Title: ACTR8 Actin-related protein 8 in Gallus gallus

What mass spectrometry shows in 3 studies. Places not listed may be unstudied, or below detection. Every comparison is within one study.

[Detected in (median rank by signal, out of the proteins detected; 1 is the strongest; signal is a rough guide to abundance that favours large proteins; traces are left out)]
* bursa of Fabricius (Gallus gallus with Reticuloendotheliosis virus) | rank 3100 of 5600 (1 study)
* DT40 cells | rank 3700 of 6100 (1 study)

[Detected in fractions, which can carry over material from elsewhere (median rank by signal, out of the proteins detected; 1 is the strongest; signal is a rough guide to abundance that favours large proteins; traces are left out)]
* DT40 cells, chromatin | rank 960 of 4200 (1 study)